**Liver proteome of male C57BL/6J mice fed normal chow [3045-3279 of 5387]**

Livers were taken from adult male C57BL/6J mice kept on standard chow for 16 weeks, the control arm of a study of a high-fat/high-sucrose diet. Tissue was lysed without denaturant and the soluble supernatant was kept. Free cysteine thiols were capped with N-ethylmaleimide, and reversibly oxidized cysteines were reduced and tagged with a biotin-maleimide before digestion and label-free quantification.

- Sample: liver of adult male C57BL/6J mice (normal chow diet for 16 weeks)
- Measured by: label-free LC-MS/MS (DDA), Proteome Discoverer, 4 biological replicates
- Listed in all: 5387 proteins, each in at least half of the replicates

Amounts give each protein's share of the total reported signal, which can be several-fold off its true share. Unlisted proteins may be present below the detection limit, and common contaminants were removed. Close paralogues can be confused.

- Mrpl48 (Mitochondrial ribosomal protein L48) [E9QPQ8] [8.1 ppm]
- Kif1b (Kinesin family member 1B) [A0A5F8MPF0] [8.1 ppm]
- Cisd3 (Cisd3 protein) [B3DFI8] [8.1 ppm]
- Nudt9 (ADP-ribose pyrophosphatase, mitochondrial) [Q8BVU5] [8.1 ppm]
- Txndc9 (Thioredoxin domain-containing protein 9) [Q9CQ79] [8.1 ppm]
- Slc29a1 (Equilibrative nucleoside transporter 1) [Q3UJY1] [8 ppm]
- Selenos (Selenoprotein S) [Q9BCZ4] [8 ppm]
- Mob4 (MOB-like protein phocein) [Q3UGM5] [8 ppm]
- Gcc1 (GRIP and coiled-coil domain-containing protein 1) [Q9D4H2] [8 ppm]
- Ube3c (Ubiquitin-protein ligase E3C) [Q80U95] [8 ppm]
- Bpnt2 (Golgi-resident adenosine 3',5'-bisphosphate 3'-phosphatase) [Q80V26] [8 ppm]
- Mms19 (MMS19 nucleotide excision repair protein homolog) [Q9D071] [8 ppm]
- Arl6ip1 (ADP-ribosylation factor-like protein 6-interacting protein 1) [Q3THR3] [7.9 ppm]
- Wbp11 (WW domain-binding protein 11) [Q3U6Q1] [7.9 ppm]
- Ap3s1 (Adaptor-related protein complex 3, sigma 1 subunit) [Q3U8S0] [7.9 ppm]
- Mff (Mitochondrial fission factor) [A0A1S6GWG0] [7.9 ppm]
- Rcn2 (EF-hand domain-containing protein) [Q3TE95] [7.9 ppm]
- Fetub (GUGU alpha) [Q6YJU2] [7.9 ppm]
- Elp1 (Elongator complex protein 1) [Q7TT37] [7.9 ppm]
- Mrpl18 (Large ribosomal subunit protein uL18m) [Q9CQL5] [7.8 ppm]
- Dnph1 (5-hydroxymethyl-dUMP N-hydrolase) [Q80VJ3] [7.8 ppm]
- Inf2 (Inverted formin, FH2 and WH2 domain containing) [E9QLA5] [7.8 ppm]
- Lifr (Leukemia inhibitory factor receptor) [P42703] [7.8 ppm]
- Fam98a (Protein FAM98A) [Q3TJZ6] [7.8 ppm]
- Nop58 (Nucleolar protein 58) [Q6DFW4] [7.8 ppm]
- Abcd2 (ATP-binding cassette sub-family D member 2) [Q61285] [7.8 ppm]
- Basp1 (Brain acid soluble protein 1) [Q91XV3] [7.8 ppm]
- Fads6 (Fatty acid desaturase 6) [Q80UG1] [7.8 ppm]
- Rab43 (Ras-related protein Rab-43) [Q8CG50] [7.8 ppm]
- Sympk (Symplekin) [Q80X82] [7.8 ppm]
- Ago2 (Protein argonaute-2) [Q8CJG0] [7.8 ppm]
- Cirbp (Cold-inducible RNA-binding protein) [P60824] [7.8 ppm]
- S100a6 (Protein S100-A6) [P14069] [7.8 ppm]
- Snrpd3 (Small nuclear ribonucleoprotein Sm D3) [P62320] [7.7 ppm]
- Tmed1 (Transmembrane emp24 domain-containing protein 1) [Q3V009] [7.7 ppm]
- Ilf3 (Interleukin enhancer binding factor 3) [A0A1L1STE4] [7.7 ppm]
- Rpa3 (Replication protein A 14 kDa subunit) [Q9CQ71] [7.7 ppm]
- Ciao3 (Cytosolic iron-sulfur assembly component 3) [Q7TMW6] [7.7 ppm]
- Itih3 (Inter-alpha-trypsin inhibitor heavy chain H3) [Q61704] [7.7 ppm]
- Sdc1 (Syndecan) [Q3V1F2] [7.7 ppm]
- Fxn (Frataxin, mitochondrial) [Q3TV21] [7.7 ppm]
- Sltm (SAFB-like transcription modulator) [Q8CH25] [7.6 ppm]
- Akap13 (A kinase (PRKA) anchor protein 13) [A0A140LJJ5] [7.6 ppm]
- Tnpo3 (Transportin 3) [Q6DI95] [7.6 ppm]
- Banf1 (Barrier-to-autointegration factor) [O54962] [7.6 ppm]
- Wdr81 (WD repeat domain 81) [K4DI77] [7.6 ppm]
- Trip10 (Cdc42-interacting protein 4) [Q8CJ53] [7.6 ppm]
- Bola2 (BolA-like protein 2) [Q8BGS2] [7.6 ppm]
- Apoa2 (Apolipoprotein A-II) [A7YL62] [7.6 ppm, found in 3 of 4]
- Mrpl9 (39S ribosomal protein L9, mitochondrial) [Q14B21] [7.6 ppm]
- Arih1 (E3 ubiquitin-protein ligase ARIH1) [Q9Z1K5] [7.6 ppm]
- Snx9 (Sorting nexin) [Q3TZU7] [7.6 ppm]
- Uba7 (Ubiquitin-like modifier-activating enzyme 7) [Q9DBK7] [7.6 ppm]
- Rcn3 (Reticulocalbin-3) [Q8BH97] [7.6 ppm]
- Ppp2r5e (Serine/threonine-protein phosphatase 2A 56 kDa regulatory subunit epsilon isoform) [Q61151] [7.5 ppm]
- Cr1l (Complement component receptor 1-like protein) [Q64735] [7.5 ppm]
- Spg7 (Mitochondrial inner membrane m-AAA protease component paraplegin) [Q3ULF4] [7.5 ppm]
- Srsf11 (Serine and arginine-rich splicing factor 11) [E9Q6E5] [7.5 ppm]
- Smarca2 (SWI/SNF related, matrix associated, actin dependent regulator of chromatin, subfamily a, member 2) [H3BLH0] [7.5 ppm]
- Ptprc (Receptor-type tyrosine-protein phosphatase C) [P06800] [7.5 ppm]
- Tcea3 (Transcription elongation factor) [A8CA96] [7.5 ppm]
- Sf3a2 (Splicing factor 3a, subunit 2) [G3UVU2] [7.5 ppm]
- Cldn3 (Claudin) [Q545A5] [7.5 ppm]
- Dnah10 (Dynein, axonemal, heavy chain 10) [D3YYQ8] [7.5 ppm]
- B2CSK2 (Heat shock protein 1-like protein) [7.5 ppm]
- Mtfp1 (Mitochondrial fission process protein 1) [Q3TI65] [7.5 ppm]
- F10 (Coagulation factor X) [Q3U3V1] [7.4 ppm]
- Armt1 (Damage-control phosphatase ARMT1) [A6H630] [7.4 ppm]
- Gid8 (Glucose-induced degradation protein 8 homolog) [Q9D7M1] [7.4 ppm]
- Commd6 (COMM domain containing 6) [B7ZNP2] [7.4 ppm]
- Nmnat3 (Nicotinamide/nicotinic acid mononucleotide adenylyltransferase 3) [Q99JR6] [7.4 ppm]
- Nubp2 (Cytosolic Fe-S cluster assembly factor NUBP2) [Q9R061] [7.4 ppm]
- Mrpl38 (Large ribosomal subunit protein mL38) [Q8K2M0] [7.4 ppm]
- Zranb2 (Zinc finger Ran-binding domain-containing protein 2) [B2RRT9] [7.4 ppm]
- Bcl2l1 (Bcl-2-like protein 1) [O35843] [7.4 ppm]
- Nudt21 (Cleavage and polyadenylation specificity factor subunit 5) [Q9CQF3] [7.4 ppm]
- Kank1 (KN motif and ankyrin repeat domains 1) [E9Q238] [7.4 ppm]
- Rap1b (Ras-related protein Rap-1b) [Q99JI6] [7.4 ppm]
- Miga2 (Mitoguardin 2) [Q8BK03] [7.4 ppm]
- Ankhd1 (Ankyrin repeat and KH domain containing 1) [E9PUR0] [7.3 ppm]
- Rufy1 (RUN and FYVE domain-containing protein 1) [Q8BIJ7] [7.3 ppm]
- Ube2g2 (UBC core domain-containing protein) [Q3UWG7] [7.3 ppm]
- Cnot3 (CCR4-NOT transcription complex subunit 3) [Q8K0V4] [7.3 ppm]
- Npl (N-acetylneuraminate lyase) [Q9DCJ9] [7.3 ppm]
- Lsm5 (U6 snRNA-associated Sm-like protein LSm5) [P62322] [7.3 ppm]
- Poglut3 (Protein O-glucosyltransferase 3) [G5E897] [7.3 ppm]
- Adap2 (Arf-GAP with dual PH domain-containing protein 2) [Q3V340] [7.3 ppm]
- Mpi (Mannose-6-phosphate isomerase) [Q3V100] [7.3 ppm]
- Cstf2 (BetaCstF-64 variant 3) [B3V097] [7.3 ppm]
- Fam98c (Family with sequence similarity 98, member C) [E9PYD1] [7.3 ppm]
- Slc7a2 (Solute carrier family 7 (cationic amino acid transporter, y+ system), member 2) [E9QJY0] [7.3 ppm]
- Igf2r (Insulin-like growth factor 2 receptor) [B7ZWC4] [7.3 ppm]
- Stk24 (Protein kinase domain-containing protein) [Q3U3T6] [7.3 ppm]
- Plcb3 (1-phosphatidylinositol 4,5-bisphosphate phosphodiesterase beta-3) [P51432] [7.2 ppm]
- Smug1 (Single-strand selective monofunctional uracil DNA glycosylase) [Q6P5C5] [7.2 ppm]
- Xpot (Exportin-T) [A0A1W2P7Q6] [7.2 ppm]
- Enpp4 (Bis(5'-adenosyl)-triphosphatase enpp4) [Q8BTJ4] [7.2 ppm]
- Cdc123 (Translation initiation factor eIF2 assembly protein) [Q8CII2] [7.2 ppm]
- Plekha5 (Pleckstrin homology domain containing, family A member 5) [E9Q6H8] [7.2 ppm]
- Lztfl1 (Leucine zipper transcription factor-like protein 1) [Q9JHQ5] [7.2 ppm]
- Fermt3 (PH domain-containing protein) [Q3TEE6] [7.2 ppm]
- Mrps10 (28S ribosomal protein S10, mitochondrial) [G5E8U5] [7.2 ppm]
- Tial1 (RRM domain-containing protein) [Q545C1] [7.2 ppm]
- Ddx39a (RNA helicase) [Q3T9L0] [7.2 ppm]
- Cmtm6 (MARVEL domain-containing protein) [Q3UL30] [7.2 ppm]
- Bcas3 (BCAS3 microtubule associated cell migration factor) [Q8CCN5] [7.2 ppm]
- Ei24 (Etoposide induced 2.4 mRNA) [A0A0R4J250] [7.2 ppm]
- Abhd15 (Protein ABHD15) [Q5F2F2] [7.2 ppm]
- Vps37c (Vacuolar protein sorting-associated protein 37C) [Q8R105] [7.1 ppm]
- Apoc3 (Apolipoprotein C-III) [E9QP56] [7.1 ppm]
- Dis3l2 (DIS3-like exonuclease 2) [Q8CI75] [7.1 ppm]
- Xpo5 (Exportin 5) [A2RRJ4] [7.1 ppm]
- Efr3a (EFR3 homolog A) [A0A1D5RLL3] [7.1 ppm]
- Pars2 (proline--tRNA ligase) [A8Y5T6] [7.1 ppm]
- Ppp2r5a (2A5A phosphatase) [Q3ULN8] [7.1 ppm]
- Saa2 (Serum amyloid A protein) [Q8R3T4] [7.1 ppm, found in 3 of 4]
- Slc25a17 (Peroxisomal membrane protein PMP34) [O70579] [7.1 ppm]
- Ciao2b (Cytosolic iron-sulfur assembly component 2B) [Q9D187] [7.1 ppm]
- Hccs (Holocytochrome c-type synthase) [P53702] [7 ppm]
- Tm9sf1 (Transmembrane 9 superfamily member 1) [Q9DBU0] [7 ppm]
- Fcho2 (F-BAR domain only protein 2) [Q3UQN2] [7 ppm]
- Slc39a4 (Zinc transporter ZIP4 N-terminal domain-containing protein) [Q3U263] [7 ppm]
- Snapin (SNARE-associated protein Snapin) [Q9Z266] [7 ppm]
- Emc4 (ER membrane protein complex subunit 4) [Q9CZX9] [7 ppm]
- Rgl3 (Ral guanine nucleotide dissociation stimulator-like 3) [Q3UYI5] [7 ppm]
- Lad1 (Ladinin-1) [P57016] [7 ppm]
- Pkn1 (Serine/threonine-protein kinase N1) [P70268] [7 ppm]
- Slc47a1 (Multidrug and toxin extrusion protein 1) [Q8K0H1] [7 ppm]
- Pfdn6 (Prefoldin subunit 6) [Q03958] [7 ppm]
- Gsk3b ([tau protein] kinase) [E9QAQ5] [7 ppm]
- Samd9l (Sterile alpha motif domain containing 9-like) [E9PX59] [6.9 ppm]
- Pithd1 (PITH domain-containing protein 1) [Q8BWR2] [6.9 ppm]
- Vamp7 (Vesicle-associated membrane protein 7) [P70280] [6.9 ppm]
- Zhx3 (Zinc fingers and homeoboxes 3) [Q3UPQ8] [6.9 ppm]
- Cog5 (Conserved oligomeric Golgi complex subunit 5) [Q8C0L8] [6.9 ppm]
- Vps53 (Vacuolar protein sorting-associated protein 53 homolog) [Q3TJT1] [6.9 ppm]
- Zfp595 (Uncharacterized protein) [Q3UWJ2] [6.9 ppm]
- Bgn (Biglycan) [P28653] [6.9 ppm]
- Fuom (Fucose mutarotase) [F6SJM7] [6.8 ppm]
- Adpgk (ADP-dependent glucokinase) [A0A1L1SSF2] [6.8 ppm]
- Bin2 (Bridging integrator 2) [A0A5F8MQ05] [6.8 ppm]
- Rab17 (Ras-related protein Rab-17) [Q0PD39] [6.8 ppm]
- Rpl37a (Ribosomal protein L37a) [Q4VAF2] [6.8 ppm]
- Kpna6 (Importin subunit alpha) [Q8BH30] [6.8 ppm]
- Camk2d (calcium/calmodulin-dependent protein kinase) [A0A0G2JGS4] [6.8 ppm]
- Slc7a6os (Probable RNA polymerase II nuclear localization protein SLC7A6OS) [Q7TPE5] [6.8 ppm]
- Tubb6 (Tubulin beta chain) [Q3UMM1] [6.8 ppm]
- Tmlhe (Trimethyllysine dioxygenase, mitochondrial) [Q91ZE0] [6.8 ppm]
- Lzic (Protein LZIC) [Q8K3C3] [6.8 ppm]
- Agfg2 (ArfGAP with FG repeats 2) [Q3U2K8] [6.8 ppm]
- Creld1 (Protein disulfide isomerase Creld1) [Q91XD7] [6.8 ppm]
- Trappc2l (Trafficking protein particle complex subunit 2-like protein) [Q9JME7] [6.8 ppm]
- Amdhd2 (N-acetylglucosamine-6-phosphate deacetylase) [F6UP77] [6.8 ppm]
- Ccdc43 (Coiled-coil domain-containing protein 43) [Q9CR29] [6.8 ppm]
- Tsnax (Translin-associated protein X) [Q3TXK6] [6.8 ppm]
- Smpdl3a (Cyclic GMP-AMP phosphodiesterase SMPDL3A) [P70158] [6.8 ppm]
- Tradd (Tumor necrosis factor receptor type 1-associated DEATH domain protein) [Q3U0V2] [6.8 ppm]
- Oasl1 (2'-5'-oligoadenylate synthase-like protein 1) [Q8VI94] [6.7 ppm]
- Nup50 (Nuclear pore complex protein Nup50) [Q9JIH2] [6.7 ppm]
- Mrpl27 (Large ribosomal subunit protein bL27m) [Q99N92] [6.7 ppm]
- Elovl1 (Elongation of very long chain fatty acids protein 1) [Q548M4] [6.7 ppm]
- Lcn2 (Neutrophil gelatinase-associated lipocalin) [P11672] [6.7 ppm]
- Mrpl17 (Large ribosomal subunit protein bL17m) [Q9D8P4] [6.7 ppm]
- Gtf2f1 (General transcription factor IIF subunit 1) [Q3THK3] [6.7 ppm]
- Lmf2 (Lipase maturation factor 2) [Q8C3X8] [6.7 ppm]
- Exoc8 (Exocyst complex component 8) [Q6PGF7] [6.7 ppm]
- Il1rap (Interleukin-1 receptor accessory protein) [Q3V2X3] [6.7 ppm]
- Gtf3c3 (General transcription factor IIIC, polypeptide 3) [Q3TMP1] [6.7 ppm]
- Cd302 (CD302 antigen) [Q9DCG2] [6.7 ppm]
- Tacc2 (Transforming, acidic coiled-coil containing protein 2) [E9Q8T1] [6.7 ppm]
- Ccdc167 (Coiled-coil domain-containing protein 167) [Q9D162] [6.6 ppm]
- Slc17a2 (Sodium-dependent phosphate transport protein 3) [Q5SZA1] [6.6 ppm]
- Slc25a4 (ADP/ATP translocase 1) [P48962] [6.6 ppm]
- Anp32e (Acidic leucine-rich nuclear phosphoprotein 32 family member E) [P97822] [6.6 ppm]
- Nfic (Nuclear factor 1) [A0A1Y7VK55] [6.6 ppm]
- Engase (Cytosolic endo-beta-N-acetylglucosaminidase) [Q8BX80] [6.6 ppm]
- Wnk1 (Serine/threonine-protein kinase WNK1) [P83741] [6.6 ppm]
- Dsp (Desmoplakin) [E9Q557] [6.6 ppm]
- Aifm2 (Ferroptosis suppressor protein 1) [Q8BUE4] [6.6 ppm]
- Tor1a (Torsin-1A) [Q9ER39] [6.6 ppm]
- Pi4k2a (Phosphatidylinositol 4-kinase type 2-alpha) [Q2TBE6] [6.5 ppm]
- Ubac1 (Ubiquitin-associated domain-containing protein 1) [Q8VDI7] [6.5 ppm]
- Nolc1 (Nucleolar and coiled-body phosphoprotein 1) [A0A286YDV7] [6.5 ppm]
- Polr2c (Polymerase (RNA) II (DNA directed) polypeptide C) [A0A1D5RML8] [6.5 ppm]
- Parp3 (Protein mono-ADP-ribosyltransferase PARP3) [Q3ULW8] [6.5 ppm]
- Cd47 (Leukocyte surface antigen CD47) [A0A2R8VK70] [6.5 ppm]
- Nufip2 (FMR1-interacting protein NUFIP2) [Q5F2E7] [6.5 ppm]
- Celf1 (CUGBP, Elav-like family member 1) [A0A0R4J0T5] [6.5 ppm]
- Fnbp1 (Formin-binding protein 1) [Q80TY0] [6.5 ppm]
- Ankrd28 (Serine/threonine-protein phosphatase 6 regulatory ankyrin repeat subunit A) [Q505D1] [6.5 ppm]
- Nek7 (Serine/threonine-protein kinase Nek7) [Q9ES74] [6.5 ppm]
- Serhl (Serine hydrolase-like) [Q3U3G8] [6.5 ppm]
- Scaf4 (SR-related and CTD-associated factor 4) [Q7TSH6] [6.5 ppm]
- Trip12 (E3 ubiquitin-protein ligase TRIP12) [G5E870] [6.5 ppm]
- Cuta (Protein CutA) [Q9CQ89] [6.4 ppm]
- Poglut1 (Protein O-glucosyltransferase 1) [Q8BYB9] [6.4 ppm]
- Stim2 (Stim2 protein) [B2RQE3] [6.4 ppm]
- Nup93 (Nuclear pore complex protein Nup93) [Q8BJ71] [6.4 ppm]
- Ppp3ca (Protein phosphatase 3 catalytic subunit alpha) [P63328] [6.4 ppm]
- Elp3 (Elongator complex protein 3) [A0A286YDB8] [6.4 ppm]
- Dennd10 (DENN domain-containing protein 10) [Q9D8N2] [6.4 ppm]
- Ciao1 (Probable cytosolic iron-sulfur protein assembly protein CIAO1) [Q99KN2] [6.4 ppm]
- Kif13a (Kinesin family member 13A) [F8VQ75] [6.4 ppm]
- Myd88 (Myeloid differentiation primary response protein MyD88) [Q0PM15] [6.4 ppm]
- Serpina3m (Serine protease inhibitor A3M) [Q03734] [6.4 ppm]
- Cox15 (Heme A synthase COX15) [Q8BJ03] [6.4 ppm]
- Gtpbp1 (GTP-binding protein 1) [O08582] [6.4 ppm]
- Tapt1 (Transmembrane anterior posterior transformation protein 1) [Q4VBD2] [6.4 ppm]
- Coq8b (Coenzyme Q8B) [E9QLB8] [6.4 ppm]
- Tmx3 (Protein disulfide-isomerase TMX3) [Q8BXZ1] [6.4 ppm]
- Dync1li2 (Cytoplasmic dynein 1 light intermediate chain 2) [Q6PDL0] [6.4 ppm]
- Apol9b (Apolipoprotein L 9b) [Q8C7I4] [6.4 ppm]
- Gpkow (G-patch domain and KOW motifs-containing protein) [Q56A08] [6.4 ppm]
- Hdac1 (Histone deacetylase 1) [O09106] [6.3 ppm]
- Gosr1 (Golgi SNAP receptor complex member 1) [O88630] [6.3 ppm]
- Clec4g (C-type lectin domain family 4 member G) [Q8BNX1] [6.3 ppm]
- Cnp (2',3'-cyclic-nucleotide 3'-phosphodiesterase) [Q3TYV5] [6.3 ppm]
- Abhd5 (1-acylglycerol-3-phosphate O-acyltransferase ABHD5) [Q9DBL9] [6.3 ppm]
- Atox1 (Copper transport protein ATOX1) [O08997] [6.3 ppm]
- Cnot10 (CCR4-NOT transcription complex subunit 10) [Q8BH15] [6.3 ppm]
- Ttc1 (Uncharacterized protein) [Q3TDF3] [6.3 ppm]
- Prxl2b (Prostamide/prostaglandin F synthase) [Q9DB60] [6.3 ppm]
- Hp1bp3 (Heterochromatin protein 1-binding protein 3) [Q3TEA8] [6.3 ppm]
- Lrrc40 (Leucine rich repeat containing 40) [A0A0R4J0W6] [6.3 ppm]
- Enpp3 (Ectonucleotide pyrophosphatase/phosphodiesterase family member 3) [Q6DYE8] [6.3 ppm]
- Mrps33 (Small ribosomal subunit protein mS33) [Q9D2R8] [6.3 ppm]
- Ric8a (Chaperone Ric-8A) [Q3TIR3] [6.3 ppm]
- Nup58 (Nucleoporin p58/p45) [Q8R332] [6.3 ppm]
- Nt5c2 (5'-nucleotidase, cytosolic II) [E9Q9M1] [6.3 ppm]
- Eif2b1 (Translation initiation factor eIF-2B subunit alpha) [Q3UZR8] [6.3 ppm]
- U2surp (U2 snRNP-associated SURP motif-containing protein) [Q6NV83] [6.3 ppm]
- Ppip5k2 (Inositol hexakisphosphate and diphosphoinositol-pentakisphosphate kinase) [E9Q9J4] [6.2 ppm]
- Tmx1 (Thioredoxin-related transmembrane protein 1) [Q8VBT0] [6.2 ppm]
- Trim21 (RING-type E3 ubiquitin transferase) [Q3U7K7] [6.2 ppm]
- Vma22 (Vacuolar ATPase assembly protein VMA22) [Q8VE99] [6.2 ppm]